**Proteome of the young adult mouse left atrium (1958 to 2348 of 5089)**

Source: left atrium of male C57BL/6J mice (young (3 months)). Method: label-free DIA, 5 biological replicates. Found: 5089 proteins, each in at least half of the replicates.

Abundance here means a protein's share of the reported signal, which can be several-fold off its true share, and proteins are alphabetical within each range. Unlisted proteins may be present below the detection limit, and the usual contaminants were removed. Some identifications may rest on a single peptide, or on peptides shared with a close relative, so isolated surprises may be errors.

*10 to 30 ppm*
- Abcc9
- Abcd1
- Abi1
- Abr
- Abraxas2
- Acin1
- Actr10
- Actr1a
- Adam10
- Ado
- Afg3l1
- Agpat1
- Agpat5
- Agrn
- Ahcyl1
- Alas1
- Aldh3a1
- Alg5
- Alkbh3
- Anks1a
- Anp32e
- Ap3d1
- Ap3m1
- Araf
- Arhgap17
- Arhgef12
- Arih1
- Atl3
- Atp6v1c1
- Atxn2
- Bag6
- Baz1b
- Bclaf1
- Bola1
- Bpifb9a
- Bri3bp
- C1qb
- Cab39l
- Cast
- Cd2ap
- Cd300lg
- Cdc23
- Cdc42bpb
- Cdk5
- Celf1
- Cfp
- Chmp2b
- Clasp2
- Clu
- Cma1
- Cmya5
- Col11a1
- Col3a1
- Col4a4
- Comp
- Coq3
- Coro7
- Cox16
- Crk
- Cryl1
- Csk
- Cspg4
- Ctbp1
- Ctps2
- Cyp4b1
- Daam1
- Dab2
- Dcun1d2
- Ddo
- Dhrs7
- Dip2a
- Dip2b
- Dmac2l
- Dnajb11
- Dnajb6
- Dpt
- Drg1
- Dsc2
- Dst
- Dync2i1
- Ears2
- Eef1b
- Efl1
- Eif1
- Eif1ax
- Eif5b
- Eln
- Emc7
- Eml5
- Enah
- Endod1
- Eng
- Eno2
- Entpd1
- Epn1
- Erc1
- Ermp1
- Esam
- Exoc3
- Exoc7
- Fastkd2
- Fbxo22
- Fgf12
- Fis1
- Flad1
- Flot2
- Fn3k
- Fn3krp
- Galk2
- Galt
- Gba1
- Gcn1
- Gdpd1
- Ggct
- Git2
- Gja5
- Gnaq
- Gnpda2
- Golga5
- Gphn
- Gsk3a
- Gstt2
- Gucy1b1
- H6pd
- Hapln1
- Hdhd3
- Hectd1
- Hexb
- Hipk2
- Hmgb3
- Hmox2
- Hnmt
- Homer2
- Hsdl1
- Ifi205a
- Igbp1
- Inpp1
- Ipo5
- Itga1
- Itga5
- Jam2
- Kank3
- Kcnj11
- Kcnj3
- Kcnj5
- Kif1c
- Klc4
- Klkb1
- Lactb
- Lgmn
- Lima1
- Lmf1
- Lmod1
- Lmod3
- Lpin1
- Lrrc57
- Lrrn4
- M6pr
- Map1lc3a
- Map6
- Mapk9
- Mapt
- Mark2
- Matn2
- Mbl1
- Mcee
- Mcrip2
- Metap1
- Mff
- Miga2
- Mkrn2
- Mlf2
- Mob2
- Mpp1
- Mri1
- Mrm1
- Mrpl12
- Mrpl20
- Mrpl33
- Mrpl40
- Mrpl41
- Mrps18b
- Mrps21
- Mrps7
- Mtif2
- Mtnd5
- Mybbp1a
- Myef2
- Myo1b
- Naa50
- Nck1
- Nckap1
- Ncstn
- Ndufaf3
- Ndufaf5
- Nek7
- Neurl2
- Niban1
- Niban2
- Nln
- Nop58
- Npm1
- Npr3
- Nrdc
- Nup93
- Ogt
- Osbpl2
- Otud6b
- P01631 (Ig kappa chain V-II region 26-10)
- P01723 (Ig lambda-1 chain V region)
- P01804 (Ig heavy chain V-III region HPC76)
- P01864 (Ig gamma-2A chain C region secreted form)
- P18524 (Ig heavy chain V region RF)
- P18528 (Ig heavy chain V region 6.96)
- Pafah1b2
- Parp1
- Pbxip1
- Pdap1
- Pde3a
- Pde6d
- Pdf
- Pdk4
- Pdp1
- Pdxdc1
- Pdxk
- Pex11b
- Pfas
- Pgam5
- Phka1
- Phkb
- Phkg1
- Phpt1
- Pi4ka
- Pigk
- Pip4k2a
- Plaat3
- Plekha6
- Plekhf2
- Plgrkt
- Plod1
- Plpp1
- Plvap
- Plxnb2
- Pnn
- Pofut1
- Poglut1
- Popdc1
- Ppip5k2
- Ppp1r12c
- Ppp1r7
- Ppp5c
- Ppp6c
- Ppt1
- Prepl
- Prkaa1
- Prpf40a
- Prpf8
- Prpsap2
- Prrc1
- Prrc2c
- Psip1
- Psmb10
- Psmc3
- Psmd14
- Psmd9
- Psmg1
- Psmg2
- Ptcd3
- Ptpmt1
- Pts
- Pttg1ip
- Pxmp2
- Pym1
- QNG1
- Rab11fip5
- Rab4b
- Rabggtb
- Rap2b
- Rasip1
- Rbm24/Rbm38
- Rbm39
- Rbp1
- Rbp4
- Rcsd1
- Rheb
- Rnase4
- Rnf114
- Rpl19
- Rpl23a
- Rprd1b
- RtcA
- Sae1
- Saraf
- Sars2
- Sds
- Sephs2
- Septin2
- Serf1/Serf2
- Serpina3m
- Serpinf1
- Serping1
- Setd3
- Sf3b3
- Sh3glb2
- Sirt4
- Skt
- Slc12a4
- Slc25a24
- Slc25a34
- Slc25a35
- Slc6a2
- Smad2
- Smarcc2
- Smc1a
- Smu1
- Snrnp200
- Snrnp70
- Snrpg
- Snw1
- Snx1
- Snx12
- Sod3
- Sra1
- Srrm2
- Ssrp1
- Stk38
- Strap
- Strn3
- Sts
- Sugt1
- Surf1
- Syk
- Syn2
- Tars3
- Tbc1d4
- Tbcc
- Tbl2
- Tefm
- Thbs1
- Them6
- Thnsl1
- Thnsl2
- Thumpd1
- Thyn1
- Tiprl
- Tm9sf4
- Tmed2
- Tmed4
- Tmem163
- Tmem167a
- Tmem201
- Tmem88
- Tnks1bp1
- Tnpo1
- Tomm5
- Tra2a
- Trmt10c
- Trmu
- Tspan9
- Tspo
- Tstd3
- Ttc38
- Tubg1
- Txndc9
- Uba3
- Ube2k
- Ubl4a
- Ubl5
- Ublcp1
- Uck1
- Ufl1
- Ugdh
- Uqcc2
- Usp28
- Vars2
- Vkorc1l1
- Vps13c
- Vps16
- Vps45
- Vti1b
- Vwa1
- Wasl
- Wls
- Wnk1
- Wwp2
- Xirp1
- Xpo5
- Xpo7
- Yif1b
- Zfpl1
- Znf207